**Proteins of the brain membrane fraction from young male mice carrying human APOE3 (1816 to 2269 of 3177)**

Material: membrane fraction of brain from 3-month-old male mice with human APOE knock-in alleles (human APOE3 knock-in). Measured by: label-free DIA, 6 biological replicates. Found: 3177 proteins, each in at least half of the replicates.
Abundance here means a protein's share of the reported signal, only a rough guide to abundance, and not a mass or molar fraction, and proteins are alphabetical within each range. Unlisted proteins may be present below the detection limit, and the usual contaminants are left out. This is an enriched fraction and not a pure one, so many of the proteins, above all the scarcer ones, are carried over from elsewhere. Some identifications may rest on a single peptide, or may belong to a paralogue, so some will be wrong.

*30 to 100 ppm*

| gene | annotated in |
| --- | --- |
| Abhd17b | cell membrane and recycling endosome membrane |
| Abl2 | cytoplasm and cytoskeleton |
| Ablim3 | cytoplasm |
| Acad8 | mitochondrion |
| Acadsb | mitochondrion |
| Ache | synapse and secreted |
| Acin1 | nucleus and nucleoplasm |
| Acot11 | mitochondrion and cytoplasm |
| Acsf2 | mitochondrion |
| Acsf3 | mitochondrion |
| Acsl3 | mitochondrion and peroxisome |
| Acta1 | cytoplasm and cytoskeleton |
| Adam10 | cell membrane and Golgi |
| Adck1 | mitochondrion |
| Adcy1 | membrane and cell membrane |
| Adgrb3 | cell membrane |
| Adgrl3 | cell membrane and postsynaptic cell membrane |
| Adh5 | cytoplasm |
| Ahsg | secreted |
| Aifm3 | mitochondrion |
| Akap12 | cytoplasm and cytoskeleton |
| Akr7a2 | mitochondrion and Golgi |
| Aldh1a1 | cytoplasm and cytosol |
| Aldh1b1 | mitochondrion |
| Amer2 | cell membrane |
| Anp32a | nucleus and cytoplasm |
| Ap1g1 | Golgi and cytoplasmic vesicle |
| Apbb1 | cell membrane and cytoplasm |
| App | cell membrane and membrane |
| Appl1 | early endosome membrane and nucleus |
| Arhgap21 | Golgi and cell junction |
| Arhgap23 |  |
| Arhgef33 |  |
| Armc6 |  |
| Atcay | cell projection and axon |
| Atp2a3 | endoplasmic reticulum and sarcoplasmic reticulum membrane |
| Atp9a | early endosome membrane and recycling endosome membrane |
| Atxn10 | cytoplasm and perinuclear region |
| Bag5 |  |
| Baiap3 | cytoplasm and cytosol |
| Banf1 | nucleus and chromosome |
| Bcam | cell membrane |
| Bcap31 | endoplasmic reticulum |
| Bcl2l1 | mitochondrion and nucleus |
| Bcr | postsynaptic density and cell projection |
| Bgn | secreted and extracellular space |
| Bpnt1 |  |
| Brinp2 | secreted |
| Btbd8 | cell projection and axon |
| Btf3l4 |  |
| C1qa | secreted and cell surface |
| C2cd4c |  |
| Cacna1a | cell membrane |
| Calu | endoplasmic reticulum and Golgi |
| Camk1d | cytoplasm and nucleus |
| Camsap3 | cytoplasm and cytoskeleton |
| Caprin1 | cytoplasm and cytoplasmic ribonucleoprotein granule |
| Cat | peroxisome |
| Cav1 | Golgi and cell membrane |
| Cbx3 | nucleus |
| Cd38 | membrane |
| Cd9 | cell membrane and membrane |
| Cdc42bpb | cytoplasm and cell membrane |
| Cdh10 | cell membrane |
| Cdk18 |  |
| Cdkl5 | nucleus and cytoplasm |
| Cers1 | endoplasmic reticulum |
| Cfl2 | nucleus and cytoplasm |
| Chchd2 | nucleus and mitochondrion |
| Ckap4 | endoplasmic reticulum and cell membrane |
| Clic4 | cytoplasm and cytoskeleton |
| Clpp | mitochondrion |
| Clptm1 | membrane |
| Clybl | mitochondrion |
| Cnnm2 | cell membrane |
| Cnot1 | cytoplasm and p-body |
| Cnpy2 | endoplasmic reticulum |
| Col2a1 | secreted and extracellular space |
| Copb2 | cytoplasm and cytosol |
| Cops2 | cytoplasm and nucleus |
| Cops3 | cytoplasm and nucleus |
| Cops5 | cytoplasm and cytosol |
| Cops7a | cytoplasm and nucleus |
| Coq9 | mitochondrion |
| Coro2a |  |
| Cotl1 | cytoplasm and cytoskeleton |
| Cox15 | mitochondrion |
| Cplx2 | cytoplasm and cytosol |
| Cpne1 | nucleus and cytoplasm |
| Cpsf6 | nucleus and nucleoplasm |
| Cpt1c | synapse and cell projection |
| Crat | endoplasmic reticulum and peroxisome |
| Cryzl2 |  |
| Csde1 | cytoplasm and stress granule |
| Cse1l | cytoplasm and nucleus |
| Csnk1a1 | cytoplasm and cytoskeleton |
| Csnk1e | cytoplasm and nucleus |
| Csnk1g3 | cytoplasm |
| Cst3 | secreted |
| Cstf2 | nucleus |
| Cul5 | nucleus |
| Daam1 | cytoplasm and cytoskeleton |
| Dab2ip | cytoplasm and cell membrane |
| Dap3 | mitochondrion |
| Dcakd |  |
| Dctn4 | cytoplasm and cytoskeleton |
| Ddah2 | cytoplasm and mitochondrion |
| Dgke | membrane and cytoplasm |
| Dgki | cell projection and axon |
| Dhrs4 | peroxisome |
| Dhrs7 | endoplasmic reticulum |
| Dhrs7b | endoplasmic reticulum |
| Dip2a | cell membrane and mitochondrion |
| Dip2b | cell projection and dendrite |
| Diras1 | cell membrane |
| Dmac2l | mitochondrion |
| Dmd | cell membrane and sarcolemma |
| Dmwd | cytoplasm and nucleus |
| Dnajb14 | endoplasmic reticulum and nucleus |
| Dnajb4 | cytoplasm and cell membrane |
| Dnajb6 | cytoplasm and perinuclear region |
| Dock3 | cytoplasm |
| Dpm1 | endoplasmic reticulum |
| Dst | cytoplasm and cytoskeleton |
| Dusp15 | cell membrane |
| Dusp3 | nucleus and cytoplasm |
| Ech1 | mitochondrion and peroxisome |
| Eftud2 | nucleus |
| Ehd4 | early endosome membrane and recycling endosome membrane |
| Eif1b |  |
| Eif2s3x | cytoplasm and cytosol |
| Eif3a | cytoplasm and cytoskeleton |
| Eif3b | cytoplasm and stress granule |
| Eif3c | cytoplasm |
| Eif3d | cytoplasm |
| Eif3h | cytoplasm |
| Eif3l | cytoplasm |
| Elob | nucleus |
| Emc4 | endoplasmic reticulum |
| Emd | nucleus |
| Ephx1 | microsome membrane and endoplasmic reticulum |
| Epm2aip1 | endoplasmic reticulum |
| Eppk1 | cytoplasm and cytoskeleton |
| Eprs1 | cytoplasm and cytosol |
| Eps15 | cytoplasm and cell membrane |
| Eps8 | cytoplasm and cell cortex |
| Erlin1 | endoplasmic reticulum |
| Erp44 | endoplasmic reticulum |
| Esd | cytoplasm and cytoplasmic vesicle |
| Esyt1 | endoplasmic reticulum and cell membrane |
| Esyt2 | cell membrane and endoplasmic reticulum |
| Ethe1 | cytoplasm and nucleus |
| Eva1a | endoplasmic reticulum and lysosome |
| Exoc1 | midbody and midbody ring |
| Exoc2 | midbody and midbody ring |
| Exoc5 | cytoplasm and midbody |
| Exoc6b |  |
| Exoc7 | cytoplasm and cytosol |
| Exoc8 | cytoplasm and perinuclear region |
| Ezr | apical cell membrane and cell projection |
| F3 | membrane |
| Fabp7 | cytoplasm |
| FAM120A | cytoplasm and cell membrane |
| Fam98b | nucleus and cytoplasm |
| Farsa | cytoplasm |
| Fbxl16 |  |
| Fgf14 | nucleus |
| Fgg | secreted |
| Fhl1 | cytoplasm and nucleus |
| Fmnl1 | cytoplasm and cell membrane |
| Fnbp1 | cytoplasm and cytoskeleton |
| Fry | cytoplasm and cytoskeleton |
| Fsd1 | cytoplasm and cytoskeleton |
| Ftl1 | cytoplasm and cytoplasmic vesicle |
| Fxr1 | cytoplasm and cytoplasmic ribonucleoprotein granule |
| Fxr2 | cytoplasm and cytoplasmic ribonucleoprotein granule |
| Gaa | lysosome |
| Gabra3 | postsynaptic cell membrane and cell membrane |
| Gak | cytoplasm and perinuclear region |
| Gatd1 | secreted and early endosome |
| Gcdh | mitochondrion |
| Gde1 | cell membrane and cytoplasmic vesicle membrane |
| Gga3 | Golgi and endosome membrane |
| Glrx3 | cytoplasm and cytosol |
| Glyr1 | nucleus and chromosome |
| Gmfb |  |
| Gna14 |  |
| Grik2 | cell membrane and postsynaptic cell membrane |
| Grm5 | cell membrane |
| Grm7 | cell membrane |
| Grpel1 | mitochondrion |
| Gstk1 | mitochondrion |
| Gtf2i | cytoplasm and nucleus |
| Hdac2 | nucleus and cytoplasm |
| Hdlbp | cytoplasm and nucleus |
| Hexb | lysosome and cytoplasmic vesicle |
| Hgs | cytoplasm and early endosome membrane |
| Hk3 |  |
| Hnrnpll |  |
| Homer2 | cytoplasm and cell membrane |
| Hook3 | cytoplasm and cytoskeleton |
| Idh1 | cytoplasm and cytosol |
| Il1rapl1 | cell membrane and cytoplasm |
| Inf2 | cytoplasm and perinuclear region |
| Ipo5 | cytoplasm and nucleus |
| Iqsec3 | cytoplasm and postsynaptic density |
| Isca1 | mitochondrion |
| Isca2 | mitochondrion |
| Ist1 | cytoplasmic vesicle and cytoplasm |
| Itfg1 | secreted and membrane |
| Itgav | cell membrane and cell junction |
| Itm2b | Golgi and cell membrane |
| Itm2c | lysosome and cell membrane |
| Itsn2 | cytoplasm |
| Kcnb1 | cell membrane and perikaryon |
| Kiaa0513 |  |
| Kif1a | cytoplasm and cytoskeleton |
| Kif3b | cytoplasm and cytoskeleton |
| Kif5b | cytoplasm and cytoskeleton |
| Kifbp | cytoplasm and cytoskeleton |
| Klc2 | cytoplasm and cytoskeleton |
| Kpna1 | cytoplasm and nucleus |
| Ksr1 | cytoplasm and membrane |
| L2hgdh | mitochondrion |
| Lama4 | secreted and extracellular space |
| Lamp1 | lysosome and endosome membrane |
| Lars1 | cytoplasm |
| Lemd3 | nucleus |
| Lgi2 | secreted |
| Lman1 | endoplasmic reticulum and Golgi |
| Lpgat1 | endoplasmic reticulum |
| M6pr | lysosome |
| Macrod1 | nucleus |
| Magi2 | cytoplasm and late endosome |
| Map2k4 | cytoplasm and nucleus |
| Mat2a |  |
| Mblac2 | endoplasmic reticulum and cell membrane |
| Mboat7 | endoplasmic reticulum |
| Mecr | mitochondrion |
| Mmut | mitochondrion and cytoplasm |
| Mogs | endoplasmic reticulum |
| Mpdu1 | membrane |
| Mprip | cytoplasm and cytoskeleton |
| Mrpl12 | mitochondrion |
| Mrps34 | mitochondrion |
| Mrps5 | mitochondrion |
| Mrtfb | nucleus |
| Msi2 | cytoplasm |
| Mtmr1 | cell membrane and cytoplasm |
| Mtpn | cytoplasm and nucleus |
| Myo1b |  |
| Myo1c | cytoplasm and nucleus |
| Myo6 | Golgi and nucleus |
| Naca | cytoplasm and nucleus |
| Nadk2 | mitochondrion |
| Nars1 | cytoplasm |
| Naxd | mitochondrion |
| Ndel1 | cytoplasm and cytoskeleton |
| Ndufaf4 | mitochondrion and membrane |
| Nedd4 | cytoplasm and nucleus |
| Nfu1 | mitochondrion and cytoplasm |
| Nherf2 | endomembrane system and nucleus |
| Nid2 | secreted and extracellular space |
| Nif3l1 | cytoplasm and nucleus |
| Nlgn1 | cell membrane and postsynaptic density |
| Nlgn4l | cell membrane and postsynaptic cell membrane |
| Nme3 | mitochondrion and cytoplasm |
| Nmt1 | cytoplasm and cytosol |
| Nop58 | nucleus and nucleolus |
| Nova1 | nucleus |
| Ntng1 | cell membrane |
| Ntrk3 | membrane |
| Numb | cell membrane and endosome membrane |
| Nup93 | nucleus and nuclear pore complex |
| Nwd2 |  |
| Osbp | cytoplasm and cytosol |
| Pacsin2 | cytoplasm and cytoskeleton |
| Pcbp3 | cytoplasm |
| Pde4d | cytoplasm and membrane |
| Pdp1 | mitochondrion |
| Pds5b | nucleus |
| Pea15 | cytoplasm |
| Pgls | cytoplasm |
| Pigs | endoplasmic reticulum |
| Pigu | endoplasmic reticulum |
| Pitpnb | Golgi and endoplasmic reticulum |
| Plcb3 | cytoplasm and membrane |
| Plcl2 | cytoplasm |
| Plgrkt | cell membrane |
| Plpbp |  |
| Pls3 | cytoplasm |
| Plxnb2 | cell membrane |
| Pomgnt2 | endoplasmic reticulum |
| Ppp1r12c | cytoplasm and cytoskeleton |
| Ppp1r21 | early endosome |
| Ppp2r5b | cytoplasm |
| Ppt1 | lysosome and secreted |
| Prodh | mitochondrion |
| Prp4k | nucleus and chromosome |
| Psap | secreted and lysosome |
| Psma2 | cytoplasm and nucleus |
| Psmb3 | cytoplasm and nucleus |
| Psmd11 |  |
| Psmd2 |  |
| Psmd6 |  |
| Ptbp1 | nucleus |
| Ptgr3 | peroxisome |
| Ptrh2 | mitochondrion |
| Purb | nucleus |
| Rab33b | Golgi and preautophagosomal structure membrane |
| Rab3gap2 | cytoplasm and endoplasmic reticulum |
| Rab44 | cell membrane |
| Rab4a | membrane and cytoplasm |
| Rab8a | cell membrane and Golgi |
| Ralb | cell membrane and midbody |
| Ranbp2 | nucleus and nuclear pore complex |
| Rangap1 | cytoplasm and nucleus |
| Rap1gap | Golgi |
| Rap1gap2 | cytoplasm |
| Rars1 | cytoplasm and cytosol |
| Rasa3 |  |
| Rasgrf1 |  |
| Rbm25 | nucleus and cytoplasm |
| Rbm8a | nucleus and cytoplasm |
| Rcc1 | nucleus and chromosome |
| Rdh11 | endoplasmic reticulum |
| Reep1 | membrane and mitochondrion |
| Retreg3 | endoplasmic reticulum |
| Rgs14 | nucleus and pml body |
| Rgs17 | membrane and synapse |
| Rgs8 | cell membrane and membrane |
| Rmdn1 | cytoplasm and cytoskeleton |
| Rmnd1 | mitochondrion |
| Rnf14 | cytoplasm and nucleus |
| Rnps1 | nucleus and cytoplasm |
| Rpl35 | cytoplasm |
| Rpl35a | cytoplasm |
| Rps11 | cytoplasm and nucleus |
| Rptor | cytoplasm and lysosome |
| Rras | cell membrane |
| Rtn4ip1 | mitochondrion |
| S100a1 | cytoplasm and sarcoplasmic reticulum |
| Sarnp | nucleus |
| Scai | membrane and nucleus |
| Scfd2 |  |
| Scg2 | secreted |
| Scyl2 | cytoplasmic vesicle and clathrin-coated vesicle |
| Sdcbp | cell junction and focal adhesion |
| Sec31a | cytoplasm and cytoplasmic vesicle |
| Selenot | endoplasmic reticulum |
| Sema7a | cell membrane |
| Serbp1 | cytoplasm and nucleus |
| Serpinh1 | endoplasmic reticulum |
| Set | cytoplasm and cytosol |
| Sf1 | nucleus |
| Sf3a1 | nucleus |
| Sh3gl1 | cytoplasm and early endosome membrane |
| Sh3gl3 | cytoplasm and early endosome membrane |
| Shisa6 | postsynaptic density membrane |
| Shmt2 | mitochondrion and cytoplasm |
| Sik3 | cytoplasm |
| Slc25a20 | mitochondrion |
| Slc25a33 | mitochondrion |
| Slc25a42 | mitochondrion |
| Slc2a13 | cell membrane |
| Slc39a10 | cell membrane and apical cell membrane |
| Slc4a1 | cell membrane and basolateral cell membrane |
| Slc4a7 | basolateral cell membrane and apical cell membrane |
| Slc4a8 | cell membrane and apical cell membrane |
| Slc6a5 | cell membrane |
| Slc7a10 | cell membrane |
| Slc7a11 | cell membrane and cell projection |
| Smap1 | cell membrane |
| Smarca5 | nucleus and chromosome |
| Smarcc2 | nucleus |
| Smc1a | nucleus and chromosome |
| Snph | membrane and synapse |
| Snrnp40 | nucleus |
| Snx2 | early endosome membrane and cell projection |
| Snx27 | early endosome membrane and cytoplasm |
| Snx3 | early endosome and cytoplasmic vesicle |
| Sort1 | Golgi and endosome membrane |
| Sparcl1 | secreted and extracellular space |
| Spcs2 | endoplasmic reticulum |
| Specc1 | nucleus and membrane |
| Spg7 | mitochondrion |
| Sri | cytoplasm and sarcoplasmic reticulum membrane |
| Srrm1 | nucleus |
| Ssbp1 | mitochondrion |
| Stk39 | cytoplasm and nucleus |
| Strap | cytoplasm and nucleus |
| Strn4 | cytoplasm and membrane |
| Stx16 | Golgi |
| Stx8 | membrane |
| Stxbp6 | cytoplasm and membrane |
| Suclg2 | mitochondrion |
| Svip | membrane and smooth endoplasmic reticulum membrane |
| Svop | cytoplasmic vesicle and secretory vesicle |
| Syt3 | cell membrane and cytoplasmic vesicle |
| Tamm41 | mitochondrion |
| Tenm4 | cell membrane and cell projection |
| Thop1 | cytoplasm |
| Timm13 | mitochondrion |
| Tmed2 | cytoplasmic vesicle membrane and cytoplasmic vesicle |
| Tmod1 | cytoplasm and cytoskeleton |
| Tnc | secreted and extracellular space |
| Tom1 | cytoplasm and endosome membrane |
| Tomm40l | mitochondrion |
| Top1 | nucleus and nucleolus |
| Tp53bp1 | nucleus and chromosome |
| Tpp2 | cytoplasm and nucleus |
| Traf3 | cytoplasm and endosome |
| Trap1 | mitochondrion |
| Trappc9 | Golgi and endoplasmic reticulum |
| Trim46 | cell projection and axon |
| Trnt1 | mitochondrion and cytoplasm |
| Trp53i11 | membrane |
| Trpv2 | cell membrane and cytoplasm |
| Tsfm | mitochondrion |
| Tsg101 | cytoplasm and early endosome membrane |
| Tubg1 | cytoplasm and cytoskeleton |
| Ubap2l | nucleus and chromosome |
| Ube2o | cytoplasm and nucleus |
| Ubqln1 | nucleus and cytoplasm |
| Ubqln2 | cytoplasm and nucleus |
| Ubxn6 | cytoplasm and cytosol |
| Ufc1 |  |
| Uggt1 | endoplasmic reticulum |
| Upf1 | cytoplasm and p-body |
| Uqcc2 | mitochondrion |
| Uqcr11 | mitochondrion |
| Uso1 | cytoplasm and cytosol |
| Usp14 | cytoplasm and cell membrane |
| Usp46 | cytoplasm |
| Usp9x | cytoplasm and cytosol |
| Vamp3 | early endosome membrane and recycling endosome membrane |
| Vars1 |  |
| Vcpip1 | nucleus and cytoplasm |
| Vgf | secreted and cytoplasmic vesicle |
| Vkorc1l1 | endoplasmic reticulum |
| Vps11 | late endosome membrane and lysosome |
| Vps16 | late endosome membrane and lysosome |
| Vti1b | early endosome membrane and late endosome membrane |
| Vwa8 | mitochondrion |
| Wasl | cytoplasm and cytoskeleton |
| Wbp11 | nucleus and cytoplasm |
| Wdr47 | cytoplasm and cytoskeleton |
| Wnk2 | cytoplasm and cell membrane |
| Xkr7 | cell membrane |
| Ybx1 | cytoplasm and nucleus |
| Zc2hc1a |  |
| Zdhhc5 | cell membrane |
| Znf207 | nucleus and chromosome |
| Znf512 | nucleus |